Title: Arabidopsis thaliana UBC7, Ubiquitin-conjugating enzyme E2 7

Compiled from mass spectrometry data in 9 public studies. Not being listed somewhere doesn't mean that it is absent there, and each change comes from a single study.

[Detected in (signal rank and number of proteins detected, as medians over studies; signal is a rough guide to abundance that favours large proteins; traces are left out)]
root — #2000 of 6400 (2 studies, 1100 to 3000)
whole plant — #2500 of 4900 (3 studies, 1900 to 6900)
seedling — #2800 of 5400 (3 studies, 2300 to 4400)
leaf — #2600 of 3800 (2 studies, 2300 to 3000)